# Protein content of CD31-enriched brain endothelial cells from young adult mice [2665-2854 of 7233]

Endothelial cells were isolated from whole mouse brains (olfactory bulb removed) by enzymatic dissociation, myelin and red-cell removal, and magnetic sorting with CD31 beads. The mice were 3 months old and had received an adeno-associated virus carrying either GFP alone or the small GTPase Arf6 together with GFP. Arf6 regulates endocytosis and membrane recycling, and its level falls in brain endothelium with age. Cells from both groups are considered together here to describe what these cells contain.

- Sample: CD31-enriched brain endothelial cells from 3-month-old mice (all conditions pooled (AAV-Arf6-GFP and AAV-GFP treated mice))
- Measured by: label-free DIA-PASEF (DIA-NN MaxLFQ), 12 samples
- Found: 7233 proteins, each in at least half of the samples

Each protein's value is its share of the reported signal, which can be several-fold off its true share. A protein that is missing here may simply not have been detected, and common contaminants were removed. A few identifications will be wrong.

| rank | gene | protein | abundance (ppm) |
| --- | --- | --- | --- |
| 2665 | Srp54 | Signal recognition particle subunit SRP54 | 49 |
| 2666 | Mapre2 | Microtubule-associated protein RP/EB family member 2 | 49 |
| 2667 | C2cd2l | Phospholipid transfer protein C2CD2L | 49 |
| 2668 | Ndufaf5 | Arginine-hydroxylase NDUFAF5, mitochondrial | 49 |
| 2669 | Adpgk | ADP-dependent glucokinase | 49 |
| 2670 | Ppp4c | Serine/threonine-protein phosphatase 4 catalytic subunit | 49 |
| 2671 | Pcyt1a | Choline-phosphate cytidylyltransferase A | 49 |
| 2672 | Mpp7 | MAGUK p55 subfamily member 7 | 49 |
| 2673 | Hid1 | Protein HID1 | 49 |
| 2674 | Uqcc1 | Ubiquinol-cytochrome c reductase complex assembly factor 1 | 49 |
| 2675 | Arpc5l | Actin-related protein 2/3 complex subunit 5-like protein | 49 |
| 2676 | Sec16a | Protein transport protein Sec16A | 49 |
| 2677 | Fhip2a | FHF complex subunit HOOK interacting protein 2A | 49 |
| 2678 | Prpf31 | U4/U6 small nuclear ribonucleoprotein Prp31 | 49 |
| 2679 | Gtf3c5 | General transcription factor 3C polypeptide 5 | 49 |
| 2680 | Abr | Active breakpoint cluster region-related protein | 49 |
| 2681 | Lars2 | Probable leucine--tRNA ligase, mitochondrial | 49 |
| 2682 | Gns | N-acetylglucosamine-6-sulfatase | 49 |
| 2683 | SWISS-PROT:P02672 |  | 49 |
| 2684 | Niban1 | Protein Niban 1 | 49 |
| 2685 | Oxnad1 | Oxidoreductase NAD-binding domain-containing protein 1 | 49 |
| 2686 | SWISS-PROT:P12035 |  | 49 |
| 2687 | TREMBL:Q3SX14 |  | 49 |
| 2688 | Bzw1 | eIF5-mimic protein 2 | 49 |
| 2689 | Dars2 | Aspartate--tRNA ligase, mitochondrial | 49 |
| 2690 | Ube4a | Ubiquitin conjugation factor E4 A | 49 |
| 2691 | Slc17a7 | Vesicular glutamate transporter 1 | 49 |
| 2692 | Brox | BRO1 domain-containing protein BROX | 49 |
| 2693 | Sec63 | Translocation protein SEC63 homolog | 49 |
| 2694 | Timm17b | Mitochondrial import inner membrane translocase subunit Tim17-B | 49 |
| 2695 | Sympk | Symplekin | 49 |
| 2696 | Pip4k2c | Phosphatidylinositol 5-phosphate 4-kinase type-2 gamma | 49 |
| 2697 | Pdpk1 | 3-phosphoinositide-dependent protein kinase 1 | 49 |
| 2698 | Ndufaf1 | Complex I intermediate-associated protein 30, mitochondrial | 49 |
| 2699 | U2surp | U2 snRNP-associated SURP motif-containing protein | 48 |
| 2700 | Phf5a | PHD finger-like domain-containing protein 5A | 48 |
| 2701 | Pacsin3 | Protein kinase C and casein kinase II substrate protein 3 | 48 |
| 2702 | Iah1 | Isoamyl acetate-hydrolyzing esterase 1 homolog | 48 |
| 2703 | Cherp | Calcium homeostasis endoplasmic reticulum protein | 48 |
| 2704 | Ube2k | Ubiquitin-conjugating enzyme E2 K | 48 |
| 2705 | Kif13a | Kinesin-like protein KIF13A | 48 |
| 2706 | Zbtb20 | Zinc finger and BTB domain-containing protein 20 | 48 |
| 2707 | Rdh10 | Retinol dehydrogenase 10 | 48 |
| 2708 | Calml4 | Calmodulin-like protein 4 | 48 |
| 2709 | Slc4a1 | Band 3 anion transport protein | 48 |
| 2710 | Coasy | Bifunctional coenzyme A synthase | 48 |
| 2711 | Flii | Protein flightless-1 homolog | 48 |
| 2712 | Nxn | Nucleoredoxin | 48 |
| 2713 | Fry | Protein furry homolog | 48 |
| 2714 | Abcf2 | ATP-binding cassette sub-family F member 2 | 48 |
| 2715 | Septin3 | Neuronal-specific septin-3 | 48 |
| 2716 | Rragb/Rraga | Ras-related GTP-binding protein B | 48 |
| 2717 | Rp2 | Protein XRP2 | 48 |
| 2718 | Ckm | Creatine kinase M-type | 48 |
| 2719 | Dhcr7 | 7-dehydrocholesterol reductase | 48 |
| 2720 | Sort1 | Sortilin | 48 |
| 2721 | Lrrc45 | Leucine-rich repeat-containing protein 45 | 48 |
| 2722 | Sf3b5 | Splicing factor 3B subunit 5 | 48 |
| 2723 | Pigk | GPI-anchor transamidase | 48 |
| 2724 | Eps15 | Epidermal growth factor receptor substrate 15 | 48 |
| 2725 | Fam136a | Protein FAM136A | 48 |
| 2726 | G3bp2 | Ras GTPase-activating protein-binding protein 2 | 48 |
| 2727 | Lrrc1 | Leucine-rich repeat-containing protein 1 | 48 |
| 2728 | Uba3 | NEDD8-activating enzyme E1 catalytic subunit | 48 |
| 2729 | Ppm1a | Protein phosphatase 1A | 48 |
| 2730 | Tom1 | Target of Myb1 membrane trafficking protein | 47 |
| 2731 | Acp6 | Lysophosphatidic acid phosphatase type 6 | 47 |
| 2732 | Cpsf7 | Cleavage and polyadenylation specificity factor subunit 7 | 47 |
| 2733 | Nln | Neurolysin, mitochondrial | 47 |
| 2734 | Ncald | Neurocalcin-delta | 47 |
| 2735 | Septin5 | Septin-5 | 47 |
| 2736 | Mmab | Corrinoid adenosyltransferase MMAB | 47 |
| 2737 | Map7 | Ensconsin | 47 |
| 2738 | Fam177a1 | Protein FAM177A1 | 47 |
| 2739 | Dctn4 | Dynactin subunit 4 | 47 |
| 2740 | Ppic | Peptidyl-prolyl cis-trans isomerase C | 47 |
| 2741 | H2-T23 | H-2 class I histocompatibility antigen, D-37 alpha chain | 47 |
| 2742 | Dnajc6 | Auxilin | 47 |
| 2743 | Vamp2 | Vesicle-associated membrane protein 2 | 47 |
| 2744 | Rab31 | Ras-related protein Rab-31 | 47 |
| 2745 | Sec11c | Signal peptidase complex catalytic subunit SEC11C | 47 |
| 2746 | Flt1 | Vascular endothelial growth factor receptor 1 | 47 |
| 2747 | Nup88 | Nuclear pore complex protein Nup88 | 47 |
| 2748 | Ppm1h | Protein phosphatase 1H | 47 |
| 2749 | Pitpnm1 | Membrane-associated phosphatidylinositol transfer protein 1 | 47 |
| 2750 | Memo1 | Protein MEMO1 | 47 |
| 2751 | Cdc16 | Cell division cycle protein 16 homolog | 47 |
| 2752 | Htatsf1 | 17S U2 SnRNP complex component HTATSF1 | 47 |
| 2753 | Mipep | Mitochondrial intermediate peptidase | 47 |
| 2754 | Ptgfrn | Prostaglandin F2 receptor negative regulator | 47 |
| 2755 | Mpp1 | 55 kDa erythrocyte membrane protein | 47 |
| 2756 | Folr1 | Folate receptor alpha | 47 |
| 2757 | Dennd10 | DENN domain-containing protein 10 | 47 |
| 2758 | Dnajc16 | DnaJ homolog subfamily C member 16 | 47 |
| 2759 | Ift27 | Intraflagellar transport protein 27 homolog | 47 |
| 2760 | Srp72 | Signal recognition particle subunit SRP72 | 47 |
| 2761 | Htt | Huntingtin | 47 |
| 2762 | Fam210b | Protein FAM210B, mitochondrial | 47 |
| 2763 | Hax1 | HCLS1-associated protein X-1 | 47 |
| 2764 | Rae1 | mRNA export factor | 47 |
| 2765 | Slco1a5 | Solute carrier organic anion transporter family member 1A5 | 46 |
| 2766 | Lpgat1 | Acyl-CoA:lysophosphatidylglycerol acyltransferase 1 | 46 |
| 2767 | Calcrl | Calcitonin gene-related peptide type 1 receptor | 46 |
| 2768 | Aoc3 | Amine oxidase [copper-containing] 3 | 46 |
| 2769 | Chordc1 | Cysteine and histidine-rich domain-containing protein 1 | 46 |
| 2770 | Inf2 | Inverted formin-2 | 46 |
| 2771 | Fcho2 | F-BAR domain only protein 2 | 46 |
| 2772 | Golm2 | Protein GOLM2 | 46 |
| 2773 | Ppfibp1 | Liprin-beta-1 | 46 |
| 2774 | Znf185 | Zinc finger protein 185 | 46 |
| 2775 | Zyx | Zyxin | 46 |
| 2776 | Edc4 | Enhancer of mRNA-decapping protein 4 | 46 |
| 2777 | Srsf4 | Serine/arginine-rich splicing factor 4 | 46 |
| 2778 | Raver1 | Ribonucleoprotein PTB-binding 1 | 46 |
| 2779 | Nt5dc2 | 5'-nucleotidase domain-containing 2 | 46 |
| 2780 | Sec62 | Translocation protein SEC62 | 46 |
| 2781 | Hmgb3 | High mobility group protein B3 | 46 |
| 2782 | Stk38 | Serine/threonine-protein kinase 38 | 46 |
| 2783 | Glrx | Glutaredoxin-1 | 46 |
| 2784 | Ppp6r3 | Serine/threonine-protein phosphatase 6 regulatory subunit 3 | 46 |
| 2785 | Eipr1 | EARP and GARP complex-interacting protein 1 | 46 |
| 2786 | Cdh5 | Cadherin-5 | 46 |
| 2787 | Thoc2 | THO complex subunit 2 | 46 |
| 2788 | Nrip2 | Nuclear receptor-interacting protein 2 | 46 |
| 2789 | Cfap20 | Cilia- and flagella-associated protein 20 | 46 |
| 2790 | Map2k2 | Dual specificity mitogen-activated protein kinase kinase 2 | 46 |
| 2791 | Golgb1 | Golgi autoantigen, golgin subfamily b, macrogolgin 1 | 46 |
| 2792 | Znf706 | Zinc finger protein 706 | 46 |
| 2793 | Scly | Selenocysteine lyase | 46 |
| 2794 | Lims1 | LIM and senescent cell antigen-like-containing domain protein 1 | 46 |
| 2795 | Camk2a | Calcium/calmodulin-dependent protein kinase type II subunit alpha | 46 |
| 2796 | Ppp1r2 | Protein phosphatase inhibitor 2 | 46 |
| 2797 | Acvrl1 | Activin receptor type-1-like | 46 |
| 2798 | Ifit3 | Interferon-induced protein with tetratricopeptide repeats 3 | 46 |
| 2799 | Tapt1 | Transmembrane anterior posterior transformation protein 1 | 46 |
| 2800 | Ano10 | Anoctamin-10 | 46 |
| 2801 | Fars2 | Phenylalanine--tRNA ligase, mitochondrial | 46 |
| 2802 | Lrrfip2 | Leucine-rich repeat flightless-interacting protein 2 | 45 |
| 2803 | Gulp1 | PTB domain-containing engulfment adapter protein 1 | 45 |
| 2804 | Padi2 | Protein-arginine deiminase type-2 | 45 |
| 2805 | Vac14 | Protein VAC14 homolog | 45 |
| 2806 | Nudt16 | U8 snoRNA-decapping enzyme | 45 |
| 2807 | Mrpl40 | Large ribosomal subunit protein mL40 | 45 |
| 2808 | Gpx8 | Probable glutathione peroxidase 8 | 45 |
| 2809 | Tmem254 | Transmembrane protein 254 | 45 |
| 2810 | Nlrx1 | NLR family member X1 | 45 |
| 2811 | Nenf | Neudesin | 45 |
| 2812 | Strn3 | Striatin-3 | 45 |
| 2813 | Itgb4 | Integrin beta-4 | 45 |
| 2814 | Timm29 | Mitochondrial import inner membrane translocase subunit Tim29 | 45 |
| 2815 | Cyfip2 | Cytoplasmic FMR1-interacting protein 2 | 45 |
| 2816 | Itsn2 | Intersectin-2 | 45 |
| 2817 | Prpf3 | U4/U6 small nuclear ribonucleoprotein Prp3 | 45 |
| 2818 | Slc35b1 | Solute carrier family 35 member B1 | 45 |
| 2819 | Csnk2a2 | Casein kinase II subunit alpha' | 45 |
| 2820 | Carmil1 | F-actin-uncapping protein LRRC16A | 45 |
| 2821 | Trappc11 | Trafficking protein particle complex subunit 11 | 45 |
| 2822 | SWISS-PROT:Q05443 |  | 45 |
| 2823 | Ufsp2 | Ufm1-specific protease 2 | 45 |
| 2824 | Pitpnc1 | Cytoplasmic phosphatidylinositol transfer protein 1 | 45 |
| 2825 | Ccdc134 | Coiled-coil domain-containing protein 134 | 45 |
| 2826 | Stam | Signal transducing adapter molecule 1 | 45 |
| 2827 | Supt16h | FACT complex subunit SPT16 | 45 |
| 2828 | Extl2 | Exostosin-like 2 | 45 |
| 2829 | Hopx | Homeodomain-only protein | 45 |
| 2830 | Prpf38a | Pre-mRNA-splicing factor 38A | 45 |
| 2831 | Plrg1 | Pleiotropic regulator 1 | 45 |
| 2832 | SWISS-PROT:Q86YZ3 |  | 45 |
| 2833 | Lrrc40 | Leucine-rich repeat-containing protein 40 | 45 |
| 2834 | S100a1 | Protein S100-A1 | 45 |
| 2835 | Prmt5 | Protein arginine N-methyltransferase 5 | 45 |
| 2836 | Stx3 | Syntaxin-3 | 45 |
| 2837 | Exoc2 | Exocyst complex component 2 | 45 |
| 2838 | Ubac2 | Ubiquitin-associated domain-containing protein 2 | 45 |
| 2839 | Yif1b | Protein YIF1B | 45 |
| 2840 | Mob2 | MOB kinase activator 2 | 45 |
| 2841 | Son | Protein SON | 45 |
| 2842 | Iws1 | Protein IWS1 homolog | 45 |
| 2843 | Psmb6 | Proteasome subunit beta type-6 | 45 |
| 2844 | Cdc73 | Parafibromin | 45 |
| 2845 | Ncam1 | Neural cell adhesion molecule 1 | 45 |
| 2846 | Vipas39 | Spermatogenesis-defective protein 39 homolog | 44 |
| 2847 | Cds1 | Phosphatidate cytidylyltransferase 1 | 44 |
| 2848 | Eif2b5 | Translation initiation factor eIF2B subunit epsilon | 44 |
| 2849 | Chmp4b | Charged multivesicular body protein 4b | 44 |
| 2850 | Abracl | Costars family protein ABRACL | 44 |
| 2851 | Ctsc | Dipeptidyl peptidase 1 | 44 |
| 2852 | Oas1a | 2'-5'-oligoadenylate synthase 1A | 44 |
| 2853 | Slc4a5 | Electrogenic sodium bicarbonate cotransporter 4 | 44 |
| 2854 | C4b | Complement C4-B | 44 |